Plasma metabolites of A375 xenograft-bearing mice on a medium-chain triglyceride-supplemented ketogenic diet versus a control diet

Immunocompromised mice with A375 human melanoma xenografts were fed either a control diet or a ketogenic diet once their tumours reached about 100 mm3. The ketogenic diet was based on long-chain triglycerides and supplemented with C8 and C10 medium-chain triglycerides, which are rapidly oxidised in the liver to ketone bodies. Plasma metabolites were quantified with a targeted mass spectrometry kit.

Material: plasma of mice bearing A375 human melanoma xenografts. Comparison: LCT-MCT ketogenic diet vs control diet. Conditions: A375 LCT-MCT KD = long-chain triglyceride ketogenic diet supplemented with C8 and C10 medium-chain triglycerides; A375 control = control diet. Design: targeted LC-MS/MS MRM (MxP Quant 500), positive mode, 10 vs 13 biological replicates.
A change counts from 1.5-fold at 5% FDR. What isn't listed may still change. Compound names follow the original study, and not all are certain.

Of 75 compounds tested, 7 were higher and 9 lower in “A375 LCT-MCT KD” than in “A375 control”.

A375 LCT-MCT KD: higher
- 3-Aminobutyric acid	50-fold, 10/10 agree
- Tauromuricholic acid	4.1-fold, 9/10 agree
- Taurocholic acid	4-fold, 9/10 agree
- Taurochenodeoxycholic acid	3.1-fold, 10/10 agree
- 1-Methylhistidine	2.5-fold, 10/10 agree
- 3-Methylhistidine	1.8-fold, 10/10 agree
- Proline betaine	1.8-fold, 10/10 agree

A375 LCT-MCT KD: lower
- Trigonelline	3.5-fold, 10/10 agree
- Valine	2-fold, 10/10 agree
- FA 20:2	1.9-fold, 8/10 agree
- Homoarginine	1.9-fold, 10/10 agree
- 2-Aminoadipic acid	1.7-fold, 10/10 agree
- Kynurenine	1.7-fold, 10/10 agree
- Isoleucine	1.7-fold, 10/10 agree
- Leucine	1.6-fold, 10/10 agree
- Aspartic acid	1.6-fold, 9/10 agree

This diet raises taurine-conjugated bile acids and the methylhistidines. It lowers valine, leucine, isoleucine, kynurenine and 2-aminoadipic acid. The changes in trigonelline and proline betaine, both plant-derived, most likely reflect differences in how the chows are made up, and 3-aminobutyric acid started from near the detection limit in control plasma.